Protein composition of blood plasma from uninfected Ross 308 broiler chickens (rows 1–218 of 656)

Plasma was collected from uninfected commercial broiler chickens that served as controls in an experimental infection with H7N1 highly pathogenic avian influenza virus. Plasma from several birds was pooled before digestion, and proteins were quantified by data-independent LC-MS/MS.

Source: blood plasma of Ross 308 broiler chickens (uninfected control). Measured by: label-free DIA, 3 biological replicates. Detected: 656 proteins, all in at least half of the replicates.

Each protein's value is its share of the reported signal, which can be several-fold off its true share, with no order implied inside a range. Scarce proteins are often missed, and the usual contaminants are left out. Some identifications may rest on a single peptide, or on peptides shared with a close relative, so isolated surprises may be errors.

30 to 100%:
Gene	Accession	Description
APOA1	P08250	Apolipoprotein A-I

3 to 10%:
Id	Accession	Name
ALB	A0A8V0XJ14	Albumin
FGA	P14448	Fibrinogen alpha chain
HBB	P02112	Hemoglobin subunit beta
P02789	P02789	Ovotransferrin
TTR	P27731	Transthyretin

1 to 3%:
Gene or accession	Accession	Description
A0A8V0X8L8	A0A8V0X8L8	Complement C3
A2M	A0A8V0ZSN0	Alpha-2-macroglobulin
A2ML4	A0A8V1A5K3	Alpha-2-macroglobulin-like protein 1
APOA2	A0A8V1AEU3	Uncharacterized protein
APOA4	A0A8V0ZZN4	Apolipoprotein A-IV
APOC3	A0A8V1A3Z4	Apolipoprotein C-III
FGB	Q02020	Fibrinogen beta chain
FGG	A0A8V0YX56	Fibrinogen gamma chain
HBAA	P01994	Hemoglobin subunit alpha-A
HBAD	P02001	Hemoglobin subunit alpha-D

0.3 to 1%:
Id	Protein id	Description
A0A8V0X997	A0A8V0X997	Hemopexin
A2ML2	A0A8V0ZS34	Alpha-2-macroglobulin-like protein 1
AHSG	A0A8V0YUT8	Alpha 2-HS glycoprotein
APOH	A0A8V1AKW2	Beta-2-glycoprotein 1
GC	A0A8V0XCT6	Vitamin D-binding protein
ITIH3	A0A8V1AHC2	Inter-alpha-trypsin inhibitor heavy chain H3
KNG1	A0A8V0YNC4	Kininogen 1
LOC429249	A0A8V0X6K1	VWFD domain-containing protein
P20763	P20763	Ig lambda chain C region
PIT54	A0A8V0XEL0	PIT54 protein
SPIA1	A0A8V0Z1E6	Serpin family A member 1
SPIA4	A0A160F7C1	Corticosteroid binding globulin
TF	A0A8V0ZZF1	Ovotransferrin
VTN	O12945	Vitronectin

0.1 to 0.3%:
Gene	Accession	Protein name
A0A8V0XEJ0	A0A8V0XEJ0	Ig-like domain-containing protein
ACTB/ACTG1	P53478	Actin, cytoplasmic type 5
AGT	A0A8V0XYH3	Angiotensinogen
APOB	A0A8V0XV56	Apolipoprotein B
C4A	A0A8V0XH43	Complement C4 gamma chain
CFH	A0A8V0YEL1	Sushi domain-containing protein
F2	A0A8V0ZY87	Prothrombin
FETUB	A0A8V0YUY5	Fetuin B
FN1	P11722	Fibronectin
GPX3	A0A8V0YPP2	Glutathione peroxidase
GSN	O93510	Gelsolin
HBE1	A0A8V0XG92	Hemoglobin subunit epsilon 1
HRG	A0A8V0YWP7	Histidine-rich glycoprotein
ITIH2	A0A8V0XQ96	Inter-alpha-trypsin inhibitor heavy chain 2
LOC107056139	A0A8V0XW73	CN hydrolase domain-containing protein
LUM	P51890	Lumican
ORM1	A0A8V1AH71	Orosomucoid 1 (ovoglycoprotein)
P81475	P81475	Complement factor B-like protease
PLG	F1NWX6	Plasminogen
SERPINC1	A0A8V0YCY1	Serpin family C member 1
SERPIND1	A0A8V0ZRE8	Serpin family D member 1
SERPINF2	A0A8V1AMH6	Serpin family F member 2
SERPING1	A0A8V1A5Q4	Serpin family G member 1
SPIA3	A0A8V0YUR6	Serpin domain-containing protein
TGFBI	A0A8V0YG54	Transforming growth factor-beta-induced protein ig-h3
VNN2	A0A8V0XM46	Vanin 2
ZBTB33	A0A8V0YNX0	Zinc finger and BTB domain containing 33

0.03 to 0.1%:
Gene name	Accession	Protein
A0A8V0X134	A0A8V0X134	NIDO domain-containing protein
A2ML3	A0A8V0ZYC1	Alpha-2-macroglobulin
ACTA1/ACTA2/ACTG2/…	P68139	Actin, alpha skeletal muscle
ADIPOQ	A0A8V0ZYJ8	Adiponectin, C1Q and collagen domain containing
C5	A0A8V1AM71	Complement C5
C7	A0A8V0YHT1	Complement C7
C8A	A0A8V1A8N2	Complement C8 alpha chain
C8B	A0A8V1ADQ8	Complement component C8 beta chain
CA2	P07630	Carbonic anhydrase 2
CFD	A0A8V1A987	Complement factor D
CKM	P00565	Creatine kinase M-type
COL10A1	P08125	Collagen alpha-1(X) chain
COL1A1	P02457	Collagen alpha-1(I) chain
COL1A2	P02467	Collagen alpha-2(I) chain
COMP	A0A8V1AFJ0	Cartilage oligomeric matrix protein
CRPL2	A0A8V1AHG8	C-reactive protein
DNAJB11	F1NVY5	DnaJ homolog subfamily B member 11
ENO3	P07322	Beta-enolase
F12	A0A8V0YV77	HGF activator
IDH1	A0A8V0ZPK4	Isocitrate dehydrogenase
IL1RAP	A0A1D5P4S3	Interleukin 1 receptor accessory protein
IL6ST	A0A8V0YBA0	Interleukin 6 signal transducer
LCAT	P53760	Phosphatidylcholine-sterol acyltransferase
LDHA	P00340	L-lactate dehydrogenase A chain
LOC100857333	A0A8V1A5A3	LRRCT domain-containing protein
LOC100858647	A0A8V0ZHU1	Beta-microseminoprotein
LOC101750889	A0A8V1ACU9	LRRCT domain-containing protein
LOC423629	A0A8V0Y2Y6	Sushi domain-containing protein
MAN1A1	A0A8V0YQN0	alpha-1,2-Mannosidase
PGLYRP2	A0A8V0XHG1	Peptidoglycan recognition protein 2
POSTN	A0A3Q2U321	Periostin
PTPRG	A0A8V0ZH43	protein-tyrosine-phosphatase
RBP4	P41263	Retinol-binding protein 4
SELENOP2	A0A8V1A037	Selenoprotein P2
SERPINF1	A0A8V1AK00	Serpin family F member 1
SPINK5	P10184	Ovoinhibitor
TFRC	A0A8V0YJE5	Transferrin receptor protein 1
TPI1	P00940	Triosephosphate isomerase

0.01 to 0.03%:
Gene	Accession	Protein
A0A8V0XEJ5	A0A8V0XEJ5	Ig-like domain-containing protein
A0A8V0ZVP0	A0A8V0ZVP0	Ig-like domain-containing protein
A0A8V0ZZD4	A0A8V0ZZD4	Ig-like domain-containing protein
ALPI	A0A8V0Z2E4	Alkaline phosphatase
AMBP	A0A8V1ADY8	Protein AMBP
ANPEP	A0A8V0Z0I1	Aminopeptidase
ATRN	A0A8V0ZBQ2	Attractin
B2M	P21611	Beta-2-microglobulin
BCHE	A0A8V0X1T8	Carboxylic ester hydrolase
C4	A0A8V0X8J3	Complement 4
C4BPS	A0A8V1AA32	Complement component 4 binding protein, secretory
C6	A0A8V0YES7	Complement C6
CD163L	A0A8V0XR98	CD163 molecule like 1
CDH17	A0A8V0YEJ3	Cadherin 17
CDH5	Q8AYD0	Cadherin-5
CFI	A0A8V0XKE8	Complement factor I
CLEC3B	A0A8V0ZBN9	C-type lectin domain family 3 member B
CLU	A0A8V0Y0J2	Clusterin
COL2A1	P02460	Collagen alpha-1(II) chain
COL6A1	P20785	Collagen alpha-1(VI) chain
COL6A3	A0A8V0YHJ1	Collagen type VI alpha 3 chain
COL9A1	F1NQ20	Collagen type IX alpha 1 chain
CP	A0A8V0X453	ferroxidase
CPB2	A0A8V0XLF4	Carboxypeptidase B2
CPN2	A0A8V0YPT2	Carboxypeptidase N subunit 2
ENO1	A0A8V0Z0U1	phosphopyruvate hydratase
F10	P25155	Coagulation factor X
F13A1	E1BWG1	Coagulation factor XIII A chain
F13B	A0A8V0YFP6	Coagulation factor XIII B chain
F5	A0A8V0XX93	Coagulation factor V
FABP1	A0A8V0YV04	Fatty acid-binding protein, liver
FBLN1	O73775	Fibulin-1
GAPDH	P00356	Glyceraldehyde-3-phosphate dehydrogenase
GIF	A0A8V1A3I6	DUF4430 domain-containing protein
GPI	A0A8V0XXA9	Glucose-6-phosphate isomerase
GPLD1	A0A8V0XZX7	Phosphatidylinositol-glycan-specific phospholipase D
ICOSLG	A0A8V0YFU2	Inducible T-cell costimulator ligand
IGFALS	A0A8V0Z6E4	Insulin like growth factor binding protein acid labile subunit
LOC100857892	A0A8V0X401	VWFD domain-containing protein
LOC107050559	A0A8V0X7U8	Fructose-bisphosphate aldolase
MAP7D2	A0A8V0XEB1	MAP7 domain containing 2
MATN3	O42401	Matrilin-3
MINPP1	A0A8V0ZRM7	Multiple inositol polyphosphate phosphatase 1
NCAM1	P13590	Neural cell adhesion molecule 1
NEL	Q90827	Protein NEL
NID1	A0A8V0Y357	Nidogen 1
NRP1	P79795	Neuropilin-1
P01038	P01038	Cystatin
P04210	P04210	Ig lambda chain V-1 region
PGAM1	Q5ZLN1	Phosphoglycerate mutase 1
PGK	P51903	Phosphoglycerate kinase
PGK2	A0A8V0YFC7	Phosphoglycerate kinase
PKM	P00548	Pyruvate kinase PKM
PPIA	A0A8V0Z0N7	Peptidyl-prolyl cis-trans isomerase
PRAP1	A0A8V0ZR93	Proline rich acidic protein 1
PRDX1	P0CB50	Peroxiredoxin-1
PROS1	A0A8V0XPZ5	Vitamin K-dependent protein S
PYGB	E1BSN7	Alpha-1,4 glucan phosphorylase
Q03696	Q03696	Neuronal-glial cell adhesion molecule
SELENOP1	A0A8V0YPB9	Selenoprotein P1
SERPINA10	A0A8V0Z8C6	Serpin family A member 10
SOD3	A0A8V0YC78	Superoxide dismutase
SPIA5	A0A8V0Z1J2	Serpin domain-containing protein
TNC	P10039	Tenascin
TTN	A0A8V0ZUU8	Titin
TUBA1A	P02552	Tubulin alpha-1A chain
TXN	P08629	Thioredoxin
VAT1L	A0A8V0XPJ0	Vesicle amine transport 1 like
VCAM1	A0A8V0ZUA2	Ig-like domain-containing protein
XPNPEP2	A0A8V0YRT8	X-prolyl aminopeptidase 2
YWHAB	Q5ZLQ6	14-3-3 protein beta/alpha

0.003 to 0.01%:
Gene	Protein id	Name
ACAN	P07898	Aggrecan core protein
ADAMTS13	A0A8V1AFS9	ADAM metallopeptidase with thrombospondin type 1 motif 13
AK1	P05081	Adenylate kinase isoenzyme 1
ALDOA	A0A8V0X4F7	Fructose-bisphosphate aldolase
ALDOC	A0A8V1AIR0	Fructose-bisphosphate aldolase
AMY1A	A0A8V0ZV81	Alpha-amylase
APC2	A0A8V1AJ26	APC2, WNT signaling pathway regulator
BST1	A0A8V0Y5N7	ADP-ribosyl cyclase/cyclic ADP-ribose hydrolase
C1QTNF3	R4GKL8	C1q and TNF related 3
C1R	A0A8V0ZNL2	complement subcomponent C1r
C1S	A0A8V0ZX35	Complement C1s
C2	A0A8V0YU75	Complement C2
C8G	A0A8V1A8R6	Complement C8 gamma chain
CALM	P62149	Calmodulin
CDH1	P08641	Cadherin-1
COL11A1	A0A8V0ZUR6	Collagen type XI alpha 1 chain
COL12A1	A0A1L1RPW4	Collagen type XII alpha 1 chain
COL6A2	P15988	Collagen alpha-2(VI) chain
CSTA	A0A8V0ZET4	Cystatin A
DKK3	Q90839	Dickkopf-related protein 3
EFEMP1	A0A8V0Z8C5	EGF containing fibulin extracellular matrix protein 1
ENPP2	A0A8V0Y5K1	Ectonucleotide pyrophosphatase/phosphodiesterase 2
EXFABP	A0A1D5NW85	Extracellular fatty acid-binding protein
EXTL2	A0A8V0ZXD5	Exostosin like glycosyltransferase 2
F7	A0A8V0YID0	Coagulation factor VII
F9	A0A8V0Z2I1	Coagulation factor IX
FSTL1	A0A8V1A3N4	Follistatin like 1
HSP90AA1	P11501	Heat shock protein HSP 90-alpha
HSPA5	Q90593	Endoplasmic reticulum chaperone BiP
HSPA8	A0A8V1A5Y2	Heat shock 70kDa protein 8
HSPG2	A0A8V0Z3S9	Heparan sulfate proteoglycan 2
IGFBP7	A0A8V0XJQ3	Insulin like growth factor binding protein 7
JCHAIN	E1BY93	Joining chain of multimeric IgA and IgM
LOC112531842	A0A1L1RWR0	Transthyretin
LOC121108149	A0A8V0X0L4	Peptidase S1 domain-containing protein
MASP2	A0A8V0ZLB0	MBL associated serine protease 2
MBL2	A0A8V0Y7X3	Mannose binding lectin 2
MDH1	Q5ZME2	Malate dehydrogenase, cytoplasmic
MMP2	Q90611	72 kDa type IV collagenase
NPPA	P18908	Natriuretic peptides A
OLFML3	Q25C36	Olfactomedin-like protein 3
PAH	A0A8V0Y8C9	phenylalanine 4-monooxygenase
PDIA3	Q8JG64	Protein disulfide-isomerase A3
PEBP1	A0A8V0ZTA5	Phosphatidylethanolamine-binding protein 1
PROC	A0A8V0ZTG6	Vitamin K-dependent protein C
SOD1	A0A8V0YJA6	superoxide dismutase
SPARC	P36377	SPARC
SPIA9	A0A8V0Z167	Serpin domain-containing protein
TGFBR3	Q90998	Transforming growth factor beta receptor 3
UGP2	A0A1D5P0A1	UTP--glucose-1-phosphate uridylyltransferase
VCL	P12003	Vinculin
VWF	A0A8V0ZYI4	von Willebrand factor

Apolipoprotein A-I and albumin lead the list, with apolipoprotein A-I ahead of albumin as is typical of bird plasma rich in HDL. Fibrinogen alpha, hemoglobin beta, transthyretin and ovotransferrin follow. Ovotransferrin is the circulating transferrin in chickens, and PIT54 is the avian scavenger-receptor-type haemoglobin-binding protein. Haemoglobin subunits rank high, so some red-cell lysis during collection is likely.